# Integrin adhesion complexes of cultured human podocytes on collagen IV versus fibronectin

Podocytes in the kidney glomerulus attach to a basement membrane that is rich in collagen IV. In culture, they can also adhere to fibronectin, which engages a different set of integrins. Here, integrin adhesion complexes were isolated from cultured human podocytes grown on collagen IV-coated or fibronectin-coated dishes and compared using SILAC labelling with swapped labels.

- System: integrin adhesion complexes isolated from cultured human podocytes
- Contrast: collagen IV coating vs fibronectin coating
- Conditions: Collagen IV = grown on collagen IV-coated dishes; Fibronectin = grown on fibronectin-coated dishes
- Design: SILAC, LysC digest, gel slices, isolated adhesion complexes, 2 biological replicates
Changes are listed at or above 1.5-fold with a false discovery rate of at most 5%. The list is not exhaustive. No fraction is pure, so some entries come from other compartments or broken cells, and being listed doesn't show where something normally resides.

Of 249 proteins compared, none was higher and 1 lower in “Collagen IV” than in “Fibronectin”.

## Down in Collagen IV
- TGM2, Protein-glutamine gamma-glutamyltransferase 2: 8.8x, 2/2 agree

Tissue transglutaminase (TGM2) stands out as lower in adhesions on collagen IV. TGM2 binds fibronectin directly and acts as an integrin co-receptor for it, so its enrichment on a fibronectin substrate fits its known biology.